opuCB – Glycine betaine/carnitine/choline transport system permease protein OpuCB in Bacillus subtilis

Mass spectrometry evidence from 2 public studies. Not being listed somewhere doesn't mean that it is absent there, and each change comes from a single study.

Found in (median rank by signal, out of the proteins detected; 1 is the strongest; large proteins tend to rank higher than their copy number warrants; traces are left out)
- cultured cells  #1100 of 1600 (1 study)

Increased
- 20 h vs 8 h of biofilm growth, in pellicle biofilm of Bacillus subtilis NCIB 3610: 2.1× (n=3)
- 32 h vs 8 h of biofilm growth, in pellicle biofilm of Bacillus subtilis NCIB 3610: 2.9× (n=3)